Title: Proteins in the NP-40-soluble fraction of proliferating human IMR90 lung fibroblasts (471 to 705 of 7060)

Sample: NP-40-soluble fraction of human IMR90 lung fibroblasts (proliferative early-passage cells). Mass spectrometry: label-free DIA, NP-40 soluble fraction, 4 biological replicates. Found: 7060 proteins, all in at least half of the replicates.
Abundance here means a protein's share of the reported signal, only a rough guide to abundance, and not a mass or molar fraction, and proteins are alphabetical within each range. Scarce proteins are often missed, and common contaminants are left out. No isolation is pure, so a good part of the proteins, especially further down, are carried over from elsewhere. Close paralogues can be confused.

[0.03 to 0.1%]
  AARS1, Alanine--tRNA ligase, cytoplasmic: usual location: cytoplasm and nucleus
  ABHD14B, Putative protein-lysine deacylase ABHD14B: usual location: cytoplasm and nucleus
  ABRACL, Costars family protein ABRACL
  ACADVL, Very long-chain specific acyl-CoA dehydrogenase, mitochondrial: usual location: mitochondrion
  ACOT9, Acyl-coenzyme A thioesterase 9, mitochondrial: usual location: mitochondrion
  ACTR2, Actin-related protein 2: usual location: cytoplasm and cytoskeleton
  ADRM1, Proteasomal ubiquitin receptor ADRM1: usual location: cytoplasm and nucleus
  AHSA1, Activator of 90 kDa heat shock protein ATPase homolog 1: usual location: cytoplasm and cytosol
  AK1, Adenylate kinase isoenzyme 1: usual location: cytoplasm
  AKR1A1, Aldo-keto reductase family 1 member A1: usual location: cytoplasm and cytosol
  ALDH18A1, Delta-1-pyrroline-5-carboxylate synthase: usual location: mitochondrion
  ANP32E, Acidic leucine-rich nuclear phosphoprotein 32 family member E: usual location: cytoplasm and nucleus
  APOD, Apolipoprotein D: usual location: secreted
  ARF6, ADP-ribosylation factor 6: usual location: cytoplasm and cytosol
  ARL3, ADP-ribosylation factor-like protein 3: usual location: Golgi and cytoplasm
  ARPC5, Actin-related protein 2/3 complex subunit 5: usual location: cytoplasm and cytoskeleton
  ARPC5L, Actin-related protein 2/3 complex subunit 5-like protein: usual location: cytoplasm and cytoskeleton
  ATP1A1, Sodium/potassium-transporting ATPase subunit alpha-1: usual location: cell membrane and basolateral cell membrane
  ATP1B3, Sodium/potassium-transporting ATPase subunit beta-3: usual location: apical cell membrane and basolateral cell membrane
  ATP5PD, ATP synthase peripheral stalk subunit d, mitochondrial: usual location: mitochondrion
  ATP5PO, ATP synthase peripheral stalk subunit OSCP, mitochondrial: usual location: mitochondrion
  BCL2L1, Bcl-2-like protein 1: usual location: mitochondrion and cytoplasmic vesicle
  BPNT1, 3'(2'),5'-bisphosphate nucleotidase 1
  C11orf68, UPF0696 protein C11orf68
  CACYBP, Calcyclin-binding protein: usual location: nucleus and cytoplasm
  CALD1, Caldesmon: usual location: cytoplasm and cytoskeleton
  CAPNS1, Calpain small subunit 1: usual location: cytoplasm and cell membrane
  CAPRIN1, Caprin-1: usual location: cytoplasm and cytoplasmic ribonucleoprotein granule
  CAPZA1, F-actin-capping protein subunit alpha-1: usual location: cytoplasm and cytoskeleton
  CBR1, Carbonyl reductase [NADPH] 1: usual location: cytoplasm
  CDC37, Hsp90 co-chaperone Cdc37: usual location: cytoplasm
  CDC42, Cell division control protein 42 homolog: usual location: cell membrane and cytoplasm
  CHMP1A, Charged multivesicular body protein 1a: usual location: cytoplasm and endosome membrane
  CHMP1B, Charged multivesicular body protein 1b: usual location: cytoplasm and cytosol
  CKB, Creatine kinase B-type: usual location: cytoplasm and cytosol
  COL6A1, Collagen alpha-1(VI) chain: usual location: secreted and extracellular space
  COL6A2, Collagen alpha-2(VI) chain: usual location: secreted and extracellular space
  COLGALT1, Procollagen galactosyltransferase 1: usual location: endoplasmic reticulum
  COPS8, COP9 signalosome complex subunit 8: usual location: cytoplasm and nucleus
  COX7A2, Cytochrome c oxidase subunit 7A2, mitochondrial: usual location: mitochondrion
  CRTAP, Cartilage-associated protein: usual location: secreted and extracellular space
  CSNK2B, Casein kinase II subunit beta: usual location: nucleus
  CSPG4, Chondroitin sulfate proteoglycan 4: usual location: cell membrane and apical cell membrane
  CYB5B, Cytochrome b5 type B: usual location: mitochondrion
  CYP51A1, Lanosterol 14-alpha demethylase: usual location: endoplasmic reticulum and microsome membrane
  DBNL, Drebrin-like protein: usual location: cytoplasm and cytoskeleton
  DCPS, m7GpppX diphosphatase: usual location: cytoplasm and nucleus
  DCTN2, Dynactin subunit 2: usual location: cytoplasm and cytoskeleton
  DCTN3, Dynactin subunit 3: usual location: cytoplasm and cytoskeleton
  DDB1, DNA damage-binding protein 1: usual location: cytoplasm and nucleus
  DDX17, Probable ATP-dependent RNA helicase DDX17: usual location: nucleus and nucleolus
  DDX5, Probable ATP-dependent RNA helicase DDX5: usual location: nucleus and nucleolus
  DEK, Protein DEK: usual location: nucleus
  DHCR7, 7-dehydrocholesterol reductase: usual location: endoplasmic reticulum
  DHRS4, Dehydrogenase/reductase SDR family member 4: usual location: peroxisome and nucleus
  DHX15, ATP-dependent RNA helicase DHX15: usual location: nucleus and nucleolus
  DLST, Dihydrolipoyllysine-residue succinyltransferase component of 2-oxoglutarate dehydrogenase complex, mitochondrial: usual location: mitochondrion and nucleus
  DNAH8, Dynein axonemal heavy chain 8
  DPP3, Dipeptidyl peptidase 3: usual location: cytoplasm and cytosol
  DRG1, Developmentally-regulated GTP-binding protein 1: usual location: nucleus and cytoplasm
  DTYMK, Thymidylate kinase
  DYNLL2, Dynein light chain 2, cytoplasmic: usual location: cytoplasm and cytoskeleton
  ECHS1, Enoyl-CoA hydratase, mitochondrial: usual location: mitochondrion
  EFHD2, EF-hand domain-containing protein D2: usual location: membrane raft
  EHD1, EH domain-containing protein 1: usual location: recycling endosome membrane and early endosome membrane
  EIF2S1, Eukaryotic translation initiation factor 2 subunit 1: usual location: cytoplasm and stress granule
  EIF4A2, Eukaryotic initiation factor 4A-II
  ELAVL1, ELAV-like protein 1: usual location: cytoplasm and nucleus
  ELOB, Elongin-B: usual location: nucleus
  ELOVL1, Very long chain fatty acid elongase 1: usual location: endoplasmic reticulum
  ENO2, Gamma-enolase: usual location: cytoplasm and cell membrane
  ESYT1, Extended synaptotagmin-1: usual location: endoplasmic reticulum and cell membrane
  FHL3, Four and a half LIM domains protein 3: usual location: nucleus and cytoplasm
  FKBP3, Peptidyl-prolyl cis-trans isomerase FKBP3: usual location: nucleus
  FKBP9, Peptidyl-prolyl cis-trans isomerase FKBP9: usual location: endoplasmic reticulum
  FLNB, Filamin-B: usual location: cytoplasm and cell cortex
  FZD2, Frizzled-2: usual location: membrane and cell membrane
  G3BP1, Ras GTPase-activating protein-binding protein 1: usual location: cytoplasm and cytosol
  GET3, ATPase GET3: usual location: cytoplasm and endoplasmic reticulum
  GLUD1, Glutamate dehydrogenase 1, mitochondrial: usual location: mitochondrion and endoplasmic reticulum
  GNA11, Guanine nucleotide-binding protein subunit alpha-11: usual location: cell membrane and cytoplasm
  GNG12, Guanine nucleotide-binding protein G(I)/G(S)/G(O) subunit gamma-12: usual location: cell membrane
  GNPDA1, Glucosamine-6-phosphate deaminase 1: usual location: cytoplasm
  GPCPD1, Glycerophosphocholine phosphodiesterase GPCPD1: usual location: cytoplasm and cytosol
  GRHPR, Glyoxylate reductase/hydroxypyruvate reductase
  GSPT1, Eukaryotic peptide chain release factor GTP-binding subunit ERF3A
  HACD3, Very-long-chain (3R)-3-hydroxyacyl-CoA dehydratase 3: usual location: endoplasmic reticulum
  HADH, Hydroxyacyl-coenzyme A dehydrogenase, mitochondrial: usual location: mitochondrion
  HIKESHI, Protein Hikeshi: usual location: cytoplasm and cytosol
  HLA-A, HLA class I histocompatibility antigen, A alpha chain: usual location: cell membrane and endoplasmic reticulum
  HM13, Signal peptide peptidase: usual location: endoplasmic reticulum and membrane
  HNRNPF, Heterogeneous nuclear ribonucleoprotein F: usual location: nucleus and nucleoplasm
  HSD17B12, Very-long-chain 3-oxoacyl-CoA reductase: usual location: endoplasmic reticulum
  HSPH1, Heat shock protein 105 kDa: usual location: cytoplasm
  IDI1, Isopentenyl-diphosphate Delta-isomerase 1: usual location: peroxisome
  IGF2BP2, Insulin-like growth factor 2 mRNA-binding protein 2: usual location: nucleus and cytoplasm
  IGF2BP3, Insulin-like growth factor 2 mRNA-binding protein 3: usual location: nucleus and cytoplasm
  ILF2, Interleukin enhancer-binding factor 2: usual location: nucleus and nucleolus
  IQGAP2, Ras GTPase-activating-like protein IQGAP2
  ISOC1, Isochorismatase domain-containing protein 1
  ITGA2, Integrin alpha-2: usual location: membrane
  ITGA3, Integrin alpha-3: usual location: cell membrane and cell projection
  KHDRBS1, KH domain-containing, RNA-binding, signal transduction-associated protein 1: usual location: nucleus and cytoplasm
  KPNA2, Importin subunit alpha-1: usual location: cytoplasm and nucleus
  LAMP1, Lysosome-associated membrane glycoprotein 1: usual location: lysosome and endosome membrane
  LAPTM4A, Lysosomal-associated transmembrane protein 4A: usual location: endomembrane system
  LMAN1, Protein ERGIC-53: usual location: endoplasmic reticulum and Golgi
  LMAN2, Vesicular integral-membrane protein VIP36: usual location: endoplasmic reticulum and Golgi
  LPAR1, Lysophosphatidic acid receptor 1: usual location: cell surface and cell membrane
  LRRC59, Leucine-rich repeat-containing protein 59: usual location: microsome membrane and endoplasmic reticulum
  LSM3, U6 snRNA-associated Sm-like protein LSm3: usual location: nucleus
  LSM4, U6 snRNA-associated Sm-like protein LSm4: usual location: nucleus
  LUC7L2, Putative RNA-binding protein Luc7-like 2: usual location: nucleus and nucleoplasm
  MAD2L1, Mitotic spindle assembly checkpoint protein MAD2A: usual location: nucleus and chromosome
  MAPK14, Mitogen-activated protein kinase 14: usual location: cytoplasm and nucleus
  MAPK3, Mitogen-activated protein kinase 3: usual location: cytoplasm and nucleus
  MCM6, DNA replication licensing factor MCM6: usual location: nucleus and chromosome
  MGST1, Microsomal glutathione S-transferase 1: usual location: endoplasmic reticulum and mitochondrion
  MGST3, Glutathione S-transferase 3, mitochondrial: usual location: mitochondrion
  MRPL57, Large ribosomal subunit protein mL63: usual location: mitochondrion
  MVP, Major vault protein: usual location: cytoplasm and nucleus
  MYOF, Myoferlin: usual location: cell membrane and nucleus
  NANS, N-acetylneuraminate-9-phosphate synthase
  NCSTN, Nicastrin: usual location: membrane and cytoplasmic vesicle membrane
  NDUFAB1, Acyl carrier protein, mitochondrial: usual location: mitochondrion
  NDUFS8, NADH dehydrogenase [ubiquinone] iron-sulfur protein 8, mitochondrial: usual location: mitochondrion
  NECAP2, Adaptin ear-binding coat-associated protein 2: usual location: cytoplasmic vesicle and clathrin-coated vesicle membrane
  NFU1, NFU1 iron-sulfur cluster scaffold homolog, mitochondrial: usual location: mitochondrion and cytoplasm
  NME2P1, Putative nucleoside diphosphate kinase
  NPC2, NPC intracellular cholesterol transporter 2: usual location: secreted and endoplasmic reticulum
  NUDT5, ADP-sugar pyrophosphatase: usual location: nucleus
  OLA1, Obg-like ATPase 1
  P3H1, Prolyl 3-hydroxylase 1: usual location: endoplasmic reticulum and secreted
  P3H4, Endoplasmic reticulum protein SC65: usual location: endoplasmic reticulum
  PABPC4, Polyadenylate-binding protein 4: usual location: cytoplasm
  PCBP1, Poly(rC)-binding protein 1: usual location: nucleus and cytoplasm
  PCYT1A, Choline-phosphate cytidylyltransferase A: usual location: cytoplasm and cytosol
  PDLIM1, PDZ and LIM domain protein 1: usual location: cytoplasm and cytoskeleton
  PDLIM2, PDZ and LIM domain protein 2: usual location: cytoplasm and nucleus
  PEA15, Astrocytic phosphoprotein PEA-15: usual location: cytoplasm
  PEF1, Peflin: usual location: cytoplasm and endoplasmic reticulum
  PGRMC1, Membrane-associated progesterone receptor component 1: usual location: microsome membrane and smooth endoplasmic reticulum membrane
  PGRMC2, Membrane-associated progesterone receptor component 2: usual location: membrane and nucleus
  PICALM, Phosphatidylinositol-binding clathrin assembly protein: usual location: cell membrane and membrane
  PLD3, 5'-3' exonuclease PLD3: usual location: endoplasmic reticulum and lysosome
  PLGRKT, Plasminogen receptor (KT): usual location: cell membrane
  PRPF19, Pre-mRNA-processing factor 19: usual location: nucleus and nucleoplasm
  PSMB3, Proteasome subunit beta type-3: usual location: cytoplasm and nucleus
  PSMB8, Proteasome subunit beta type-8: usual location: cytoplasm and nucleus
  PSMC1, 26S proteasome regulatory subunit 4: usual location: cytoplasm and nucleus
  PSMC3, 26S proteasome regulatory subunit 6A: usual location: cytoplasm and nucleus
  PSMC5, 26S proteasome regulatory subunit 8: usual location: cytoplasm and nucleus
  PSMD1, 26S proteasome non-ATPase regulatory subunit 1
  PSMD12, 26S proteasome non-ATPase regulatory subunit 12
  PSMD14, 26S proteasome non-ATPase regulatory subunit 14
  PSMD2, 26S proteasome non-ATPase regulatory subunit 2
  PSMD4, 26S proteasome non-ATPase regulatory subunit 4
  PSMD5, 26S proteasome non-ATPase regulatory subunit 5
  PSMD6, 26S proteasome non-ATPase regulatory subunit 6
  PSMD7, 26S proteasome non-ATPase regulatory subunit 7
  PSMD8, 26S proteasome non-ATPase regulatory subunit 8
  PSMD9, 26S proteasome non-ATPase regulatory subunit 9
  PTBP1, Polypyrimidine tract-binding protein 1: usual location: nucleus
  PURA, Transcriptional activator protein Pur-alpha: usual location: nucleus
  QDPR, Dihydropteridine reductase
  RAB1A, Ras-related protein Rab-1A: usual location: Golgi and endoplasmic reticulum
  RAB2A, Ras-related protein Rab-2A: usual location: endoplasmic reticulum and melanosome
  RAB32, Ras-related protein Rab-32: usual location: mitochondrion and cytoplasmic vesicle
  RAB5B, Ras-related protein Rab-5B: usual location: cell membrane and early endosome membrane
  RAP1GDS1, Rap1 GTPase-GDP dissociation stimulator 1: usual location: cytoplasm and cytosol
  RBM8A, RNA-binding protein 8A: usual location: nucleus and cytoplasm
  RCN3, Reticulocalbin-3: usual location: endoplasmic reticulum
  RHOA, Transforming protein RhoA: usual location: cell membrane and cytoplasm
  RNH1, Ribonuclease inhibitor: usual location: cytoplasm and nucleus
  RNPEP, Aminopeptidase B: usual location: secreted
  RPL24, Large ribosomal subunit protein eL24: usual location: cytoplasm
  RPLP0, Large ribosomal subunit protein uL10
  RPS12, Small ribosomal subunit protein eS12: usual location: cytoplasm and nucleus
  RPS15A, Small ribosomal subunit protein uS8: usual location: cytoplasm and nucleus
  RSU1, Ras suppressor protein 1
  RTCB, RNA-splicing ligase RtcB homolog: usual location: nucleus and cytoplasm
  RUVBL1, RuvB-like 1: usual location: nucleus and nucleoplasm
  RUVBL2, RuvB-like 2: usual location: nucleus and nucleoplasm
  S100A10, Protein S100-A10
  S100A13, Protein S100-A13: usual location: cytoplasm and secreted
  SCAMP3, Secretory carrier-associated membrane protein 3: usual location: membrane
  SEC23A, Protein transport protein Sec23A: usual location: cytoplasmic vesicle and copii-coated vesicle membrane
  SFPQ, Splicing factor, proline- and glutamine-rich: usual location: nucleus and cytoplasm
  SFXN3, Sideroflexin-3: usual location: mitochondrion
  SIGMAR1, Sigma non-opioid intracellular receptor 1: usual location: nucleus and cytoplasmic vesicle
  SLC25A5, ADP/ATP translocase 2: usual location: mitochondrion and membrane
  SLC2A1, Solute carrier family 2, facilitated glucose transporter member 1: usual location: cell membrane and melanosome
  SLC35A2, UDP-galactose translocator: usual location: endoplasmic reticulum and Golgi
  SLC35E3, Solute carrier family 35 member E3: usual location: membrane
  SLC37A3, Sugar phosphate exchanger 3: usual location: endoplasmic reticulum and lysosome
  SLC38A2, Sodium-coupled neutral amino acid symporter 2: usual location: cell membrane
  SLC7A1, High affinity cationic amino acid transporter 1: usual location: cell membrane
  SMS, Spermine synthase
  SNRPB2, U2 small nuclear ribonucleoprotein B'': usual location: nucleus
  SNRPD3, Small nuclear ribonucleoprotein Sm D3: usual location: cytoplasm and cytosol
  SNX3, Sorting nexin-3: usual location: early endosome and cytoplasmic vesicle
  SNX6, Sorting nexin-6: usual location: early endosome and early endosome membrane
  SPCS2, Signal peptidase complex subunit 2: usual location: endoplasmic reticulum
  SRP14, Signal recognition particle 14 kDa protein: usual location: cytoplasm
  SRSF1, Serine/arginine-rich splicing factor 1: usual location: cytoplasm and nucleus
  SRSF2, Serine/arginine-rich splicing factor 2: usual location: nucleus and nucleoplasm
  SSR1, Translocon-associated protein subunit alpha: usual location: endoplasmic reticulum
  STIP1, Stress-induced-phosphoprotein 1: usual location: cytoplasm and nucleus
  SUMO2, Small ubiquitin-related modifier 2: usual location: nucleus and pml body
  SYNCRIP, Heterogeneous nuclear ribonucleoprotein Q: usual location: cytoplasm and microsome
  TARS1, Threonine--tRNA ligase 1, cytoplasmic: usual location: cytoplasm
  TFG, Protein TFG: usual location: endoplasmic reticulum
  THOP1, Thimet oligopeptidase: usual location: cytoplasm
  TIMM50, Mitochondrial import inner membrane translocase subunit TIM50: usual location: mitochondrion and nucleus
  TMED10, Transmembrane emp24 domain-containing protein 10: usual location: endoplasmic reticulum and Golgi
  TMED3, Transmembrane emp24 domain-containing protein 3: usual location: endoplasmic reticulum and Golgi
  TMEM33, Transmembrane protein 33: usual location: endoplasmic reticulum and melanosome
  TMEM47, Transmembrane protein 47: usual location: membrane and cell junction
  TRAPPC1, Trafficking protein particle complex subunit 1: usual location: Golgi and endoplasmic reticulum
  TRAPPC3, Trafficking protein particle complex subunit 3: usual location: Golgi and endoplasmic reticulum
  TUBB6, Tubulin beta-6 chain: usual location: cytoplasm and cytoskeleton
  TXNDC12, Thioredoxin domain-containing protein 12: usual location: endoplasmic reticulum
  TXNRD1, Thioredoxin reductase 1, cytoplasmic: usual location: cytoplasm and nucleus
  UBE2K, Ubiquitin-conjugating enzyme E2 K: usual location: cytoplasm
  UBE2N, Ubiquitin-conjugating enzyme E2 N: usual location: nucleus and cytoplasm
  UCHL3, Ubiquitin carboxyl-terminal hydrolase isozyme L3: usual location: cytoplasm
  UFC1, Ubiquitin-fold modifier-conjugating enzyme 1
  UFM1, Ubiquitin-fold modifier 1: usual location: nucleus and cytoplasm
  UGDH, UDP-glucose 6-dehydrogenase
  VAPA, Vesicle-associated membrane protein-associated protein A: usual location: endoplasmic reticulum and cell membrane
  VAPB, Vesicle-associated membrane protein-associated protein B/C: usual location: endoplasmic reticulum
  VASP, Vasodilator-stimulated phosphoprotein: usual location: cytoplasm and cytoskeleton
  VDAC1, Non-selective voltage-gated ion channel VDAC1: usual location: mitochondrion and cell membrane
  WBP2, WW domain-binding protein 2: usual location: cytoplasm and nucleus
  YIF1A, Protein YIF1A: usual location: endoplasmic reticulum and Golgi